# napab (N-ethylmaleimide sensitive fusion protein attachment protein alpha), Danio rerio [Q7T2F5]

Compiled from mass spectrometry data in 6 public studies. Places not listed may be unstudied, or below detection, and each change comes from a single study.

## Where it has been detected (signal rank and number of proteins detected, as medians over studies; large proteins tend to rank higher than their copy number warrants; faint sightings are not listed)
- sperm | #610 of 4700 (1 study)
- embryo | #670 of 3800 (1 study)
- PAC2 cells | #1200 of 6400 (1 study)
- atrium | #1300 of 5300 (1 study)
- ventricle | #1400 of 5000 (1 study)
- larval trunk | #1900 of 5700 (1 study)
- eye | #1500 of 2700 (1 study)